== Nudcd1 – NudC domain-containing protein 1 in Mus musculus ==

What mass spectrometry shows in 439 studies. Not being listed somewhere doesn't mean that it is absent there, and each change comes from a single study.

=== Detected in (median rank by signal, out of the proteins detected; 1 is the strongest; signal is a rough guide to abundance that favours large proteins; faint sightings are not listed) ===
lung adenocarcinoma cells: rank 78 of 5500 (1 study)
B16-F10 cells: rank 740 of 7400 (1 study)
dentate gyrus granule cell layer: rank 540 of 3700 (1 study)
Paneth cells: rank 630 of 4600 (1 study)
Paneth cells (Mus musculus with Salmonella enterica): rank 700 of 4600 (1 study)
iKras PDAC cells: rank 750 of 5100 (1 study)
MIN6 cells: rank 810 of 5600 (2 studies, 180 to 1400)
hippocampal CA pyramidal cell layer: rank 710 of 3800 (1 study)
hepatoma cells: rank 1100 of 8600 (1 study)
E0771 cells: rank 970 of 6000 (1 study)
CGR8 cells: rank 1000 of 6000 (1 study)
naive CD4+ T cells: rank 950 of 4500 (1 study)
ML-1 cells: rank 1200 of 7000 (1 study)
spermatogonia: rank 1300 of 7300 (1 study)
AML12 cells: rank 960 of 4100 (3 studies, 870 to 1500)
MH22a cells: rank 1200 of 6300 (1 study)
LLC cells: rank 1100 of 5500 (1 study)
retinal progenitor cells: rank 1100 of 4700 (1 study)
paw skin: rank 1300 of 6900 (2 studies, 260 to 2400)
Hepa 1-6 cells: rank 1300 of 6100 (2 studies, 680 to 2000)
neuroblastoma tumor: rank 1500 of 8200 (2 studies, 1400 to 1600)
reticulocytes: rank 790 of 2000 (1 study)
BV-2 cells: rank 1400 of 6100 (4 studies, 1000 to 2000)
anterior presomitic mesoderm: rank 1600 of 7500 (1 study)
somites: rank 1600 of 7500 (1 study)
C2C12 myoblasts: rank 750 of 1700 (1 study)
lung fibroblasts: rank 1500 of 7100 (1 study)
NIH-3T3 cells: rank 1300 of 5300 (6 studies, 950 to 3200)
activated splenocytes: rank 1300 of 5000 (1 study)
pancreatic cancer organoids: rank 1300 of 5100 (1 study)
NSC-34 cells: rank 1500 of 6300 (1 study)
fibroblasts: rank 1500 of 6400 (2 studies)
posterior presomitic mesoderm: rank 1600 of 7400 (1 study)
B16 cells: rank 1400 of 5600 (1 study)
Pfa1 cells: rank 1200 of 4100 (1 study)
spinal cord neural stem cells: rank 1400 of 5400 (1 study)
C2C12 cells: rank 1500 of 6100 (2 studies, 980 to 2100)
pancreatic epithelial cells: rank 1500 of 5400 (1 study)
cancer-associated fibroblasts: rank 1500 of 5500 (1 study)
pericytes: rank 1400 of 5000 (1 study)
neocortex: rank 1500 of 5100 (1 study)
Ba/F3 cells: rank 1400 of 4900 (3 studies, 1300 to 1600)
spermatocytes: rank 1700 of 7000 (1 study)
embryonic fibroblasts: rank 1600 of 5500 (23 studies, middle half 1200 to 2000)
embryo head: rank 1800 of 7400 (1 study)
large intestine: rank 1800 of 7300 (1 study)
activated CD4+ T cells: rank 1500 of 4600 (2 studies, 1400 to 1500)
activated B cells: rank 1900 of 7800 (2 studies, 1800 to 2000)
nucleus pulposus: rank 1400 of 4300 (1 study)
thalamus: rank 2000 of 8800 (1 study)
embryo: rank 1600 of 5400 (2 studies, 1300 to 1900)
lymph node T cells: rank 1800 of 7000 (1 study)
bone marrow: rank 1900 of 7600 (2 studies, 1700 to 2200)
pancreas: rank 1900 of 7400 (2 studies, 1700 to 2200)
MEF cells: rank 1600 of 5100 (1 study)
spleen T cells: rank 1300 of 3300 (1 study)
blood progenitor cells: rank 2000 of 8300 (1 study)
mIMCD-3 cells: rank 1600 of 5100 (2 studies, 1200 to 2000)
forebrain excitatory neurons: rank 1500 of 4700 (1 study)
skin fibroblasts: rank 1700 of 5400 (1 study)
round spermatids: rank 1800 of 6100 (2 studies, 1300 to 2300)
lacrimal gland: rank 880 of 1500 (1 study)
neural stem cells: rank 1800 of 6000 (2 studies, 1700 to 1900)
pluripotent stem cells: rank 1900 of 7000 (1 study)
spinal cord stem cell cultures: rank 1600 of 4900 (1 study)
B cells: rank 1900 of 6800 (2 studies, 1400 to 2400)
IMG microglial cells: rank 2100 of 7700 (2 studies, 1600 to 2500)
mammary tumor cells: rank 1200 of 2700 (1 study)
embryonic stem cells: rank 1700 of 5000 (24 studies, middle half 1300 to 2200)
N9 microglia: rank 1900 of 6300 (1 study)
midbrain: rank 1700 of 5100 (1 study)
cytotoxic T cells: rank 2000 of 6600 (5 studies, 1400 to 2200)
Th2 cells: rank 2000 of 7200 (2 studies, 1800 to 2300)
pancreatic cancer cells: rank 2000 of 7100 (1 study)
head: rank 1900 of 5800 (1 study)
sciatic nerve: rank 2000 of 6700 (4 studies, 1700 to 3300)
muscle stem cells: rank 1900 of 5900 (2 studies, 1400 to 2400)
small intestine: rank 1900 of 6000 (2 studies, 1500 to 2400)
NCU10K cells: rank 1500 of 3600 (1 study)
CD8+ T cells: rank 2100 of 6600 (13 studies, middle half 1700 to 2600)
pre-B cells: rank 1400 of 3000 (2 studies, 1200 to 1600)
tibialis anterior muscle: rank 1100 of 2000 (1 study)
Neuro-2a cells: rank 2200 of 7200 (2 studies, 950 to 3400)
gastruloids: rank 1800 of 5000 (1 study)
embryonic cerebral cortex: rank 2100 of 6200 (2 studies, 1600 to 2500)
cortical projection neurons: rank 1000 of 1400 (1 study)
podocytes: rank 2300 of 7400 (1 study)
cortical astrocytes: rank 2200 of 6500 (1 study)
RAW264.7 cells: rank 1900 of 5300 (3 studies, 1900 to 3600)
neural retina: rank 2100 of 6200 (2 studies)
T cells: rank 2200 of 6800 (2 studies, 2000 to 2400)
MutuDC cells: rank 2200 of 6400 (1 study)
muscle: rank 1600 of 3500 (1 study)
ovary: rank 2200 of 6900 (2 studies, 2000 to 2400)
spleen: rank 2400 of 7500 (9 studies, middle half 2200 to 3400)
CLU177 cells: rank 1700 of 4100 (1 study)
Hoxb8-derived macrophages: rank 2000 of 5100 (2 studies, 1300 to 2700)
small cell lung cancer cells: rank 2100 of 5700 (1 study)
MPC3 cells: rank 1400 of 2500 (1 study)
thymus: rank 2500 of 7800 (3 studies, 1500 to 2600)
sublingual gland: rank 1700 of 3900 (1 study)
muscle satellite cells: rank 1500 of 2700 (1 study)
pancreatic islets: rank 2400 of 7200 (4 studies, 2100 to 2900)
immortalized macrophages: rank 2000 of 4900 (1 study)
CD4+ T cells: rank 2400 of 7100 (7 studies, 2000 to 3500)
lung tumor-derived cells: rank 1200 of 1800 (1 study)
Pfa1 embryonic fibroblasts: rank 1200 of 1900 (1 study)
kidney medullary cells: rank 1900 of 4200 (1 study)
bone marrow pro/pre-B cells: rank 1900 of 4200 (1 study)
tail tendon: rank 1400 of 2300 (1 study)
spleen B cells: rank 2300 of 5900 (2 studies, 2200 to 2400)
retina: rank 2200 of 5400 (6 studies, 1600 to 2600)
distal colon: rank 2300 of 6000 (1 study)
liver sinusoidal endothelial cells: rank 2400 of 6500 (1 study)
CT26 cells: rank 1400 of 2100 (1 study)
cortical thymic epithelial cells: rank 1600 of 2900 (1 study)
proximal colon: rank 2300 of 5900 (1 study)
stomach: rank 2700 of 7700 (3 studies, 2200 to 3000)
submandibular gland: rank 1900 of 3900 (1 study)
ileum: rank 2400 of 6100 (1 study)
tenocytes: rank 2400 of 6200 (1 study)
colon epithelial cells: rank 2500 of 6800 (3 studies, 1800 to 3000)
inhibitory forebrain neurons: rank 1900 of 3800 (1 study)
LM3 cells: rank 2300 of 5800 (1 study)
cortex: rank 2500 of 6700 (1 study)
natural killer cells: rank 2100 of 4600 (2 studies, 2000 to 2200)
aorta: rank 2100 of 4600 (2 studies, 1700 to 2600)
glomeruli: rank 3100 of 9700 (1 study)
testis: rank 2600 of 6600 (6 studies, 1900 to 2900)
naive CD8+ T cells: rank 2100 of 4300 (1 study)
hepatocytes: rank 2800 of 7600 (3 studies, 2100 to 4300)
T-cell blasts: rank 2100 of 4100 (1 study)
fetal liver HSPCs: rank 2000 of 3800 (1 study)
lung: rank 2700 of 6800 (10 studies, middle half 1900 to 3100)
preCFU-E bone marrow progenitors: rank 2200 of 4400 (1 study)
hypothalamus: rank 2700 of 6700 (4 studies, 2500 to 4000)
intestine: rank 2900 of 7600 (3 studies, 1200 to 4700)
hematopoietic progenitor cells: rank 2700 of 6600 (1 study)
striatum: rank 2900 of 7200 (4 studies, 1900 to 3900)
primary myoblasts: rank 2600 of 6000 (1 study)
diaphragm: rank 2700 of 6100 (1 study)
preMegE bone marrow progenitors: rank 2200 of 4200 (1 study)
cerebral cortex: rank 2900 of 6900 (6 studies, 2100 to 3900)
spinal cord macrophages: rank 3100 of 8400 (1 study)
KPK cells: rank 2100 of 3700 (1 study)
gonadal adipose tissue: rank 2800 of 6400 (1 study)
C2C12 myotubes: rank 2500 of 5400 (2 studies, 2000 to 3000)
lung tumor: rank 2400 of 5000 (2 studies, 2200 to 2700)
γδT17 cells: rank 2700 of 6100 (1 study)
AML cells: rank 2600 of 5600 (1 study)
dorsal root ganglion: rank 3100 of 7900 (3 studies, 660 to 3700)
cortical neurons (Mus musculus with West Nile virus): rank 2400 of 4800 (1 study)
marginal zone B cells: rank 2500 of 4900 (1 study)
splenic marginal zone B cells: rank 2500 of 4900 (1 study)
colon: rank 2200 of 3900 (7 studies, 1800 to 3500)
liver: rank 2700 of 5700 (52 studies, middle half 2000 to 3300)
MII oocytes: rank 2600 of 5200 (2 studies, 2000 to 3200)
thoracic aorta: rank 3200 of 7900 (1 study)
hippocampus: rank 2700 of 5700 (20 studies, middle half 2400 to 3000)
forearm bone: rank 2900 of 6400 (1 study)
intestinal organoids: rank 2600 of 5300 (2 studies, 2400 to 2900)
GT1-7 cells: rank 2200 of 3700 (1 study)
visceral adipose tissue: rank 2900 of 6400 (2 studies, 2700 to 3100)
Hoxb8 progenitor cells: rank 2500 of 4800 (1 study)
femur: rank 2900 of 6200 (1 study)
immortalized bone marrow-derived macrophages: rank 2600 of 5100 (3 studies, 1700 to 3300)
bone marrow inflammatory monocytes: rank 3000 of 6700 (1 study)
subcutaneous adipose tissue: rank 2900 of 6200 (2 studies, 2500 to 3300)
forebrain: rank 3200 of 7600 (1 study)
jejunum: rank 2700 of 5400 (3 studies, 1800 to 3200)
gastric epithelial cells: rank 2500 of 4400 (1 study)
brown adipose tissue: rank 3300 of 7900 (1 study)
morula: rank 2500 of 4300 (2 studies, 1600 to 3300)
cortical neurons: rank 2900 of 5800 (4 studies, 2300 to 3700)
prefrontal cortex: rank 2900 of 5600 (4 studies, 2400 to 3400)
bEnd.3 cells: rank 2800 of 5300 (2 studies, 2400 to 3200)
brain: rank 3000 of 6000 (27 studies, middle half 2500 to 3500)
soleus muscle: rank 2700 of 5000 (3 studies, 2600 to 3100)
pelvis: rank 3000 of 6100 (1 study)
granulosa cells: rank 2200 of 3200 (1 study)
blastocyst: rank 2600 of 4400 (3 studies, 2200 to 3500)
blood myeloid cells: rank 3000 of 6000 (1 study)
late 2-cell embryo: rank 2800 of 5200 (2 studies, 2100 to 3500)
kidney glomerulus: rank 3700 of 8800 (1 study)
reprogrammed hepatocytes: rank 2400 of 3800 (1 study)
kidney: rank 3200 of 6600 (12 studies, middle half 2900 to 4400)
lineage-negative bone marrow cells: rank 2500 of 4000 (1 study)
calvarial osteoblasts: rank 2800 of 4800 (1 study)
skeletal muscle: rank 2700 of 4600 (5 studies, 1300 to 3700)
nucleus accumbens: rank 3000 of 5400 (1 study)
bone marrow-derived macrophages: rank 3200 of 6300 (5 studies, 1000 to 4300)
intestinal epithelial cells: rank 3500 of 7300 (1 study)
adipose tissue: rank 3300 of 6500 (1 study)
cerebellum: rank 3200 of 6300 (6 studies, 2100 to 4700)
quadriceps muscle: rank 2800 of 4700 (2 studies, 2400 to 3200)
corpus callosum: rank 2800 of 4500 (1 study)
cortical cultures (Mus musculus with Human alphaherpesvirus 1): rank 2700 of 4100 (1 study)
Th17 cells: rank 2900 of 4600 (2 studies, 1700 to 4100)
cardiac outflow tract: rank 3400 of 6200 (1 study)
microglia: rank 3500 of 6700 (4 studies, 1400 to 3900)
heart: rank 3400 of 6000 (4 studies, 2500 to 3900)
brain endothelial cells: rank 3800 of 7200 (1 study)
lung neutrophils: rank 2900 of 4200 (1 study)
bone marrow neutrophils: rank 2900 of 4200 (1 study)
cultured hippocampal neurons: rank 3000 of 4400 (1 study)
subcutaneous white adipose tissue: rank 3900 of 7100 (2 studies, 2700 to 5100)
cultured microglia: rank 3900 of 7000 (1 study)
astrocytes: rank 3900 of 6800 (2 studies, 3200 to 4600)
primary neurons: rank 4500 of 9200 (1 study)
dentate gyrus: rank 3200 of 4700 (1 study)
hippocampal neurons: rank 4000 of 7300 (2 studies, 2600 to 5500)
mast cells: rank 4000 of 6600 (1 study)
splenic red pulp macrophages: rank 3900 of 6400 (1 study)
epididymal white adipose tissue: rank 3900 of 6200 (3 studies, 3100 to 4700)
preosteoclasts: rank 3700 of 5600 (1 study)
BMA3.1A7 cells: rank 3800 of 5500 (1 study)
colon epithelium (Mus musculus with Citrobacter rodentium): rank 4100 of 6300 (1 study)
J774A.1 cells: rank 4000 of 5900 (1 study)
peritoneal macrophages: rank 4400 of 6800 (1 study)
gonadal white adipocytes: rank 4700 of 7600 (1 study)
glomerulus: rank 4700 of 7200 (2 studies, 3900 to 5500)

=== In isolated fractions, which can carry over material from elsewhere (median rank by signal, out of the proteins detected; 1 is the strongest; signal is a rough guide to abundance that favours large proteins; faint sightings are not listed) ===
brain endothelial cells, extracellular vesicles: rank 570 of 4900 (1 study)
C2C12 cells, cytoplasm: rank 1500 of 6900 (1 study)
embryonic stem cells, chromatin: rank 1600 of 7900 (1 study)
small intestinal epithelial cells, cytosol: rank 1400 of 4900 (1 study)
bone marrow, cytoplasm: rank 1800 of 7300 (1 study)

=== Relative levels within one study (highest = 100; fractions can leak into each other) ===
liver 100, brain 91, kidney 49
BV-2 cells 100, microglia 18, cultured microglia 18
small intestine 100, large intestine 91, skeletal muscle 84, stomach 74, down to kidney 38
paw skin 100, dorsal spinal cord 96, dorsal root ganglion 40, sciatic nerve 12
fractions of neural stem cells: cytosol 100, whole 55, nucleus 13
fractions of 4T1 cells: large extracellular vesicles 100, 2800 g pellet 91, small extracellular vesicles 82, blebbisomes 67, down to motile vesicles 29

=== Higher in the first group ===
LPS + IL-4 stimulation vs naive [primary B cells from mouse lymph nodes, activated in culture]: 1.7× (n=3)
activated vs naive [primary B cells from mouse lymph nodes]: 2× (n=3)
LPS and IL-4 (24 h) vs naive [CD19+ B cells sorted from lymph nodes of adult C57BL/6 mice]: 1.7× (n=3)
anti-IgM (40 h) vs naive [B cells purified from lymph nodes of adult C57BL/6 mice]: 1.6× (n=3)
anti-IgM + anti-CD40 (40 h) vs naive [B cells purified from lymph nodes of adult C57BL/6 mice]: 2× (n=3)
anti-IgM + anti-CD40 + IL-4 (40 h) vs naive [B cells purified from lymph nodes of adult C57BL/6 mice]: 2× (n=3)
anti-IgM + IL-4 (40 h) vs naive [B cells purified from lymph nodes of adult C57BL/6 mice]: 1.8× (n=3)
blastocyst vs full-grown oocyte [blastocysts from C57BL/6J female x PWK/PhJ male mice, cultured in vitro from 8-cell embryos vs full-grown oocytes of C57BL/6J female mice]: 3.5× (n=2)
CD3/CD28 stimulation for 48 h vs not stimulated, Foxk1 knockout [CD8+ T cells from wild-type mice]: 1.6× (n=4)
day 3 vs day 0 of reprogramming, wild-type [mouse embryonic fibroblasts and early iPSC colonies during reprogramming with Yamanaka factors]: 2.1× (n=3)
day 3 vs day 0 of reprogramming, CYLD-deficient [mouse embryonic fibroblasts and early iPSC colonies during reprogramming with Yamanaka factors]: 1.5× (n=3)
hepatocyte-specific Atg7 knockout vs control [cytoplasmic fraction of livers from 3-month-old C57BL/6 mice]: 1.8×
hepatocyte Atg7 knockout with p62 S351A vs control [cytoplasmic fraction of livers from 3-month-old C57BL/6 mice]: 1.5×
450 mOsm/l medium vs 350 mOsm/l control, both at 37 °C [quiescent primary lung fibroblasts from mice, grown to confluence in culture]: 1.3× (n=2)
valinomycin with oleic acid vs valinomycin alone [mouse NIH-3T3 fibroblasts]: quantified only in Valinomycin + oleic acid (n=3)

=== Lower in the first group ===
CRM12 C. rodentium-attached cells (6 dpi) vs uninfected [EpCAM+ colonic epithelial cells sorted from distal colon of C57BL/6 mice]: 1.4× (n=3)
CYLD-deficient vs wild-type, day 3 of reprogramming [mouse embryonic fibroblasts and early iPSC colonies during reprogramming with Yamanaka factors]: 1.9× (n=3)
CYLD-deficient vs wild-type, day 4 of reprogramming [mouse embryonic fibroblasts and early iPSC colonies during reprogramming with Yamanaka factors]: 1.8× (n=3)
COX10 knockout vs wild type [gastrocnemius muscle of adult male mice]: 1.6× (n=3)
day 4 neutrophils vs day 0 progenitors, control cells [neutrophils differentiated from mouse Hoxb8 cells for 4 days vs mouse Hoxb8 cell-derived progenitors, before differentiation]: 2.6× (n=3)
LPS (6 h) vs untreated, in MARCKS knockout cells [immortalized mouse macrophages with CRISPR MARCKS knockout]: 1.5× (n=3)
4 weeks vs 1 week of age [kidney of C57BL/6J mice]: 2× (n=10)
32 °C vs 37 °C, both in 350 mOsm/l medium [quiescent primary lung fibroblasts from mice, grown to confluence in culture]: 1.3× (n=2)
IL-4 vs untreated [cultured primary mouse mast cells]: 1.6× (n=4)
IgE and IL-4 vs untreated [cultured primary mouse mast cells]: 1.6× (n=4)
IL-4 and IL-33 vs untreated [cultured primary mouse mast cells]: 1.7× (n=4)
osmotic stress (sucrose 450 mosm/L, 24 h) vs control medium, both mock transfected [mouse embryonic fibroblast (MEF) cells]: 1.7× (n=5)
osmotic stress (sucrose 450 mosm/L, 24 h) vs control medium, both Bpgm knockdown [mouse embryonic fibroblast (MEF) cells]: 1.6× (n=5)

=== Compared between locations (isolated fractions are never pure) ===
MoVes vs small EVs [extracellular vesicles from mouse 4T1 breast cancer cells]: 2.5× lower (n=3)
MoVes vs large EVs [extracellular vesicles from mouse 4T1 breast cancer cells]: 3.9× lower (n=3)
dorsal spinal cord vs dorsal root ganglia [Mus musculus]: 2.4× higher (n=6)
nuclear extract vs cytosolic fraction [fractions of E14 mouse embryonic stem cells]: 6.3× lower (n=2)
kidney vs brain [Mus musculus]: 1.9× lower (n=2)
kidney vs liver, ZT10 [Mus musculus nuclear extract]: 1.8× lower (n=3)
nucleus vs whole cell input [mouse neural stem cells]: 4.2× lower (n=4)
nucleus vs cytosol [mouse neural stem cells]: 7.8× lower (n=4)
exosomes vs parental cell lysate [Mus musculus T-cell blasts]: 4.1× lower (n=3)
exosomes vs parental cell lysate [Mus musculus T-cell blasts]: 1.7× higher (n=3)
thymus vs spleen [Mus musculus]: 1.7× higher (n=3)